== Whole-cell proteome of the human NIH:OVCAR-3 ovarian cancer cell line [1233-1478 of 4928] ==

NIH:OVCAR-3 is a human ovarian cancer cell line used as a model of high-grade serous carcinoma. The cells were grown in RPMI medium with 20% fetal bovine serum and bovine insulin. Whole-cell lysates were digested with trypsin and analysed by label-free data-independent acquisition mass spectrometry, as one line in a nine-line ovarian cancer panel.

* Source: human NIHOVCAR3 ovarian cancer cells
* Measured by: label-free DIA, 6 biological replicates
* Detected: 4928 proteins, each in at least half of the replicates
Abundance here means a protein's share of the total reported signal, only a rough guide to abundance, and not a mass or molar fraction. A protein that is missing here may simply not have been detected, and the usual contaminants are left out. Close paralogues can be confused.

CPT2 (Carnitine O-palmitoyltransferase 2, mitochondrial): 0.012%; HIP1R (Huntingtin-interacting protein 1-related protein): 0.012%; PLAA (Phospholipase A-2-activating protein): 0.012%; EMC3 (ER membrane protein complex subunit 3): 0.012%; GTF3C4 (General transcription factor 3C polypeptide 4): 0.012%; SCAMP3 (Secretory carrier-associated membrane protein 3): 0.012%; GDI1 (Rab GDP dissociation inhibitor alpha): 0.012%; CELF1 (CUGBP Elav-like family member 1): 0.012%; SLC1A5 (Neutral amino acid transporter B(0)): 0.012%; RFC5 (Replication factor C subunit 5): 0.012%; SNW1 (SNW domain-containing protein 1): 0.012%; ARFGAP2 (ADP-ribosylation factor GTPase-activating protein 2): 0.012%; RPA1 (Replication protein A 70 kDa DNA-binding subunit): 0.012%; GSTM3 (Glutathione S-transferase Mu 3): 0.012%; TCERG1 (Transcription elongation regulator 1): 0.012%; NUP160 (Nuclear pore complex protein Nup160): 0.012%; TIAL1 (Nucleolysin TIAR): 0.012%; RBM8A (RNA-binding protein 8A): 0.012%; KIAA0319L (Dyslexia-associated protein KIAA0319-like protein): 0.012%.
PLIN3 (Perilipin-3): 0.012%; UFD1 (Ubiquitin recognition factor in ER-associated degradation protein 1): 0.012%; TAOK3 (Serine/threonine-protein kinase TAO3): 0.012%; NCBP2 (Nuclear cap-binding protein subunit 2): 0.012%; NDUFB10 (NADH dehydrogenase [ubiquinone] 1 beta subcomplex subunit 10): 0.012%; CCAR1 (Cell division cycle and apoptosis regulator protein 1): 0.012%; NTPCR (Cancer-related nucleoside-triphosphatase): 0.012%; VMP1 (Vacuole membrane protein 1): 0.012%; PNN (Pinin): 0.012%; ELAC2 (Zinc phosphodiesterase ELAC protein 2): 0.012%; KIF23 (Kinesin-like protein KIF23): 0.012%; COTL1 (Coactosin-like protein): 0.012%; CCS (Copper chaperone for superoxide dismutase): 0.012%; MSH6 (DNA mismatch repair protein Msh6): 0.012%; HMGA1 (High mobility group protein HMG-I/HMG-Y): 0.012%; PSME4 (Proteasome activator complex subunit 4): 0.012%; SFXN1 (Sideroflexin-1): 0.012%; CHD3/CHD4 (Chromodomain-helicase-DNA-binding protein 3): 0.012%; GNS (N-acetylglucosamine-6-sulfatase): 0.012%.
COPG1 (Coatomer subunit gamma-1): 0.012%; MRPL45 (Large ribosomal subunit protein mL45): 0.012%; YTHDF3 (YTH domain-containing family protein 3): 0.012%; IPO5 (Importin-5): 0.012%; NUTF2 (Nuclear transport factor 2): 0.012%; GSK3B (Glycogen synthase kinase-3 beta): 0.012%; SCRIB (Protein scribble homolog): 0.012%; AP1M2 (AP-1 complex subunit mu-2): 0.012%; DAZAP1 (DAZ-associated protein 1): 0.012%; YES1 (Tyrosine-protein kinase Yes): 0.012%; TSFM (Elongation factor Ts, mitochondrial): 0.012%; PRRC2C (Protein PRRC2C): 0.012%; LIN7C (Protein lin-7 homolog C): 0.012%; CCN1 (CCN family member 1): 0.012%; FMC1 (Protein FMC1 homolog): 0.012%; ADPGK (ADP-dependent glucokinase): 0.012%; CRIP1 (Cysteine-rich protein 1): 0.012%; SAFB2 (Scaffold attachment factor B2): 0.012%; RDH11 (Retinol dehydrogenase 11): 0.012%.
HAT1 (Histone acetyltransferase type B catalytic subunit): 0.012%; CTBP2 (C-terminal-binding protein 2): 0.012%; KTN1 (Kinectin): 0.012%; PMPCB (Mitochondrial-processing peptidase subunit beta): 0.012%; DCTN3 (Dynactin subunit 3): 0.012%; WBP2 (WW domain-binding protein 2): 0.012%; CASP6 (Caspase-6): 0.012%; GNL3L (Guanine nucleotide-binding protein-like 3-like protein): 0.012%; CPSF2 (Cleavage and polyadenylation specificity factor subunit 2): 0.012%; RANGAP1 (Ran GTPase-activating protein 1): 0.012%; LRRC40 (Leucine-rich repeat-containing protein 40): 0.012%; COPS6 (COP9 signalosome complex subunit 6): 0.012%; CEBPZ (CCAAT/enhancer-binding protein zeta): 0.012%; TPP1 (Tripeptidyl-peptidase 1): 0.012%; TOMM70 (Mitochondrial import receptor subunit TOM70): 0.012%; GGCT (Gamma-glutamylcyclotransferase): 0.012%; CYFIP1 (Cytoplasmic FMR1-interacting protein 1): 0.012%; PSMB3 (Proteasome subunit beta type-3): 0.012%; NDUFS2 (NADH dehydrogenase [ubiquinone] iron-sulfur protein 2, mitochondrial): 0.012%.
PRDX4 (Peroxiredoxin-4): 0.012%; PMPCA (Mitochondrial-processing peptidase subunit alpha): 0.012%; EPCAM (Epithelial cell adhesion molecule): 0.012%; NAGK (N-acetyl-D-glucosamine kinase): 0.012%; VBP1 (Prefoldin subunit 3): 0.012%; TUBB2A/TUBB2B (Tubulin beta-2A chain): 0.012%; WDR3 (WD repeat-containing protein 3): 0.012%; MTA2 (Metastasis-associated protein MTA2): 0.012%; COPS4 (COP9 signalosome complex subunit 4): 0.012%; PIN4 (Peptidyl-prolyl cis-trans isomerase NIMA-interacting 4): 0.012%; SRPRB (Signal recognition particle receptor subunit beta): 0.012%; COPS2 (COP9 signalosome complex subunit 2): 0.012%; PTGS1 (Prostaglandin G/H synthase 1): 0.012%; HGS (Hepatocyte growth factor-regulated tyrosine kinase substrate): 0.012%; PKP3 (Plakophilin-3): 0.012%; POLR1C (DNA-directed RNA polymerases I and III subunit RPAC1): 0.012%; SF3B6 (Splicing factor 3B subunit 6): 0.012%; PPIH (Peptidyl-prolyl cis-trans isomerase H): 0.012%; KPNA3 (Importin subunit alpha-4): 0.012%.
FERMT2 (Fermitin family homolog 2): 0.011%; POLR2B (DNA-directed RNA polymerase II subunit RPB2): 0.011%; NDUFB9 (NADH dehydrogenase [ubiquinone] 1 beta subcomplex subunit 9): 0.011%; EIF1B/EIF1 (Eukaryotic translation initiation factor 1b): 0.011%; WDR77 (Methylosome protein WDR77): 0.011%; SLC7A5 (Large neutral amino acids transporter small subunit 1): 0.011%; PTRHD1 (Putative peptidyl-tRNA hydrolase PTRHD1): 0.011%; SMC3 (Structural maintenance of chromosomes protein 3): 0.011%; UBL5 (Ubiquitin-like protein 5): 0.011%; DPP3 (Dipeptidyl peptidase 3): 0.011%; RRP9 (U3 small nucleolar RNA-interacting protein 2): 0.011%; MRPL17 (Large ribosomal subunit protein bL17m): 0.011%; MYO6 (Unconventional myosin-VI): 0.011%; MRPL18 (Large ribosomal subunit protein uL18m): 0.011%; CPSF1 (Cleavage and polyadenylation specificity factor subunit 1): 0.011%; CHORDC1 (Cysteine and histidine-rich domain-containing protein 1): 0.011%; YARS2 (Tyrosine--tRNA ligase, mitochondrial): 0.011%; NAE1 (NEDD8-activating enzyme E1 regulatory subunit): 0.011%; SGTA (Small glutamine-rich tetratricopeptide repeat-containing protein alpha): 0.011%.
PAX8 (Paired box protein Pax-8): 0.011%; CPVL (Probable serine carboxypeptidase CPVL): 0.011%; MAIP1 (m-AAA protease-interacting protein 1, mitochondrial): 0.011%; LRBA (Lipopolysaccharide-responsive and beige-like anchor protein): 0.011%; NRDC (Nardilysin): 0.011%; NDUFB4 (NADH dehydrogenase [ubiquinone] 1 beta subcomplex subunit 4): 0.011%; GLB1 (Beta-galactosidase): 0.011%; PDCD6 (Programmed cell death protein 6): 0.011%; MRPL47 (Large ribosomal subunit protein uL29m): 0.011%; PAF1 (RNA polymerase II-associated factor 1 homolog): 0.011%; UBA3 (NEDD8-activating enzyme E1 catalytic subunit): 0.011%; SAMD4B (Protein Smaug homolog 2): 0.011%; LBR (Delta(14)-sterol reductase LBR): 0.011%; ESRP1 (Epithelial splicing regulatory protein 1): 0.011%; PIN1 (Peptidyl-prolyl cis-trans isomerase NIMA-interacting 1): 0.011%; UBA5 (Ubiquitin-like modifier-activating enzyme 5): 0.011%; MLEC (Malectin): 0.011%; ETFA (Electron transfer flavoprotein subunit alpha, mitochondrial): 0.011%; STRBP (Spermatid perinuclear RNA-binding protein): 0.011%.
STK25/STK26 (Serine/threonine-protein kinase 25): 0.011%; MTAP (S-methyl-5'-thioadenosine phosphorylase): 0.011%; AKAP12 (A-kinase anchor protein 12): 0.011%; LSM8 (U6 snRNA-associated Sm-like protein LSm8): 0.011%; EFHD2 (EF-hand domain-containing protein D2): 0.011%; CTR9 (RNA polymerase-associated protein CTR9 homolog): 0.011%; SEC23B (Protein transport protein Sec23B): 0.011%; MTDH (Protein LYRIC): 0.011%; PODXL (Podocalyxin): 0.011%; ARL1 (ADP-ribosylation factor-like protein 1): 0.011%; GOLGB1 (Golgin subfamily B member 1): 0.011%; DNAJB11 (DnaJ homolog subfamily B member 11): 0.011%; TBL1XR1 (F-box-like/WD repeat-containing protein TBL1XR1): 0.011%; EIF1AX (Eukaryotic translation initiation factor 1A, X-chromosomal): 0.011%; SART3 (Spliceosome associated factor 3, U4/U6 recycling protein): 0.011%; NIP7 (60S ribosome subunit biogenesis protein NIP7 homolog): 0.011%; CSTF2 (Cleavage stimulation factor subunit 2): 0.011%; MRPL43 (Large ribosomal subunit protein mL43): 0.011%; ATG3 (Ubiquitin-like-conjugating enzyme ATG3): 0.011%.
ACTL6A (Actin-like protein 6A): 0.011%; EML4 (Echinoderm microtubule-associated protein-like 4): 0.011%; TMED9 (Transmembrane emp24 domain-containing protein 9): 0.011%; C3 (Complement C3): 0.011%; DHFR (Dihydrofolate reductase): 0.011%; DDX27 (Probable ATP-dependent RNA helicase DDX27): 0.011%; LSG1 (Large subunit GTPase 1 homolog): 0.011%; NLN (Neurolysin, mitochondrial): 0.011%; CNOT10 (CCR4-NOT transcription complex subunit 10): 0.011%; USP9X (Ubiquitin carboxyl-terminal hydrolase 9X): 0.011%; SRSF10 (Serine/arginine-rich splicing factor 10): 0.011%; PELP1 (Proline-, glutamic acid- and leucine-rich protein 1): 0.011%; UROD (Uroporphyrinogen decarboxylase): 0.011%; CDKN2AIP (CDKN2A-interacting protein): 0.011%; PPP1R14B (Protein phosphatase 1 regulatory subunit 14B): 0.011%; PCMT1 (Protein-L-isoaspartate(D-aspartate) O-methyltransferase): 0.011%; OGDH (2-oxoglutarate dehydrogenase complex component E1): 0.011%; SNX12 (Sorting nexin-12): 0.011%; NCAM1 (Neural cell adhesion molecule 1): 0.011%.
CSNK1A1 (Casein kinase I isoform alpha): 0.011%; RFC4 (Replication factor C subunit 4): 0.011%; FAM3C (Protein FAM3C): 0.011%; EMC1 (ER membrane protein complex subunit 1): 0.011%; ADGRL2 (Adhesion G protein-coupled receptor L2): 0.011%; PFDN6 (Prefoldin subunit 6): 0.011%; SMC2 (Structural maintenance of chromosomes protein 2): 0.011%; PSME3 (Proteasome activator complex subunit 3): 0.011%; HEXIM1 (Protein HEXIM1): 0.011%; PSMD9 (26S proteasome non-ATPase regulatory subunit 9): 0.011%; SLC25A24 (Mitochondrial adenyl nucleotide antiporter SLC25A24): 0.011%; DKC1 (H/ACA ribonucleoprotein complex subunit DKC1): 0.011%; TATDN1 (Deoxyribonuclease TATDN1): 0.011%; NUP205 (Nuclear pore complex protein Nup205): 0.011%; PFDN1 (Prefoldin subunit 1): 0.011%; MCMBP (Mini-chromosome maintenance complex-binding protein): 0.011%; SRP72 (Signal recognition particle subunit SRP72): 0.011%; POLR2A (DNA-directed RNA polymerase II subunit RPB1): 0.011%; CBX5 (Chromobox protein homolog 5): 0.011%.
DDAH2 (Putative hydrolase DDAH2): 0.011%; DHCR7 (7-dehydrocholesterol reductase): 0.011%; SMCHD1 (Structural maintenance of chromosomes flexible hinge domain-containing protein 1): 0.011%; TECR (Very-long-chain enoyl-CoA reductase): 0.011%; ANXA4 (Annexin A4): 0.011%; RAB3D (Ras-related protein Rab-3D): 0.011%; YME1L1 (ATP-dependent zinc metalloprotease YME1L1): 0.01%; NDUFA2 (NADH dehydrogenase [ubiquinone] 1 alpha subcomplex subunit 2): 0.01%; PYCR1 (Pyrroline-5-carboxylate reductase 1, mitochondrial): 0.01%; CIAPIN1 (Anamorsin): 0.01%; GRHPR (Glyoxylate reductase/hydroxypyruvate reductase): 0.01%; PLEKHG2 (Pleckstrin homology domain-containing family G member 2): 0.01%; ERAP1 (Endoplasmic reticulum aminopeptidase 1): 0.01%; VRK1 (Serine/threonine-protein kinase VRK1): 0.01%; MRPS23 (Small ribosomal subunit protein mS23): 0.01%; CNPY2 (Protein canopy homolog 2): 0.01%; LAS1L (Ribosomal biogenesis protein LAS1L): 0.01%; EEF1E1 (Eukaryotic translation elongation factor 1 epsilon-1): 0.01%; NOC2L (Nucleolar complex protein 2 homolog): 0.01%.
CARHSP1 (Calcium-regulated heat-stable protein 1): 0.01%; TM7SF2 (Delta(14)-sterol reductase TM7SF2): 0.01%; SAE1 (SUMO-activating enzyme subunit 1): 0.01%; SF3A1 (Splicing factor 3A subunit 1): 0.01%; ICMT (Protein-S-isoprenylcysteine O-methyltransferase): 0.01%; PLPBP (Pyridoxal phosphate homeostasis protein): 0.01%; POLDIP2 (Polymerase delta-interacting protein 2): 0.01%; NANS (N-acetylneuraminate-9-phosphate synthase): 0.01%; ATP1B3 (Sodium/potassium-transporting ATPase subunit beta-3): 0.01%; EIF2B1 (Translation initiation factor eIF2B subunit alpha): 0.01%; GATD3 (Glutamine amidotransferase-like class 1 domain-containing protein 3, mitochondrial): 0.01%; GTF3C1 (General transcription factor 3C polypeptide 1): 0.01%; PRPF3 (U4/U6 small nuclear ribonucleoprotein Prp3): 0.01%; NUDC (Nuclear migration protein nudC): 0.01%; PNPT1 (Polyribonucleotide nucleotidyltransferase 1, mitochondrial): 0.01%; AP1G1 (AP-1 complex subunit gamma-1): 0.01%; DBNL (Drebrin-like protein): 0.01%; CSNK2A1 (Casein kinase II subunit alpha): 0.01%; SGPL1 (Sphingosine-1-phosphate lyase 1): 0.01%.
PAIP1 (Polyadenylate-binding protein-interacting protein 1): 0.01%; PRMT5 (Protein arginine N-methyltransferase 5): 0.01%; LSM7 (U6 snRNA-associated Sm-like protein LSm7): 0.01%; PMM2 (Phosphomannomutase 2): 0.01%; SCYL1 (N-terminal kinase-like protein): 0.01%; TSG101 (Tumor susceptibility gene 101 protein): 0.01%; DYNLRB1 (Dynein light chain roadblock-type 1): 0.01%; MRPL50 (Large ribosomal subunit protein mL50): 0.01%; PREP (Prolyl endopeptidase): 0.01%; NCOA5 (Nuclear receptor coactivator 5): 0.01%; BID (BH3-interacting domain death agonist): 0.01%; DDX18 (ATP-dependent RNA helicase DDX18): 0.01%; PBK (Lymphokine-activated killer T-cell-originated protein kinase): 0.01%; PGM1 (Phosphoglucomutase-1): 0.01%; HDLBP (Vigilin): 0.01%; DLAT (Dihydrolipoyllysine-residue acetyltransferase component of pyruvate dehydrogenase complex, mitochondrial): 0.01%; DNAJC2 (DnaJ homolog subfamily C member 2): 0.01%; RRP1 (Ribosomal RNA processing protein 1 homolog A): 0.01%.